# Bis(monoacylglycero)phosphate species in unmodified human U2OS osteosarcoma cells

Untransfected wild-type U2OS cells grown in serum-containing medium were harvested, and their lipids were extracted and profiled by liquid chromatography–mass spectrometry. This page covers only bis(monoacylglycero)phosphate (BMP), a phospholipid found mainly in the internal membranes of late endosomes and lysosomes, where it supports lipid breakdown. BMP is made from phosphatidylglycerol, and the study links CLN8, the protein mutated in one form of Batten disease, to an acyltransferase step in its synthesis.

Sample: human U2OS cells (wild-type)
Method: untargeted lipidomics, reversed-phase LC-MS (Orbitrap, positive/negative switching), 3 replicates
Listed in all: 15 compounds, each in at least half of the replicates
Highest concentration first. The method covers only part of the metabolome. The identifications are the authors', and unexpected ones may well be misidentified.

BMP 44:12
BMP 36:2
BMP 40:7
BMP 40:8
BMP 42:10
BMP 38:4
BMP 40:6
BMP 40:5
BMP 42:8
BMP 38:3
BMP 44:10
BMP 38:6
BMP 42:6
BMP 36:3
BMP 34:2

BMP 44:12 leads by a wide margin, a total that fits two docosahexaenoyl (22:6) chains. BMP 36:2, which would fit two oleoyl chains, and several polyunsaturated 40- and 42-carbon species follow. Species are named by total carbons and double bonds, so individual chain pairs are not resolved, and the proportions apply only within BMP, not to the whole lipidome.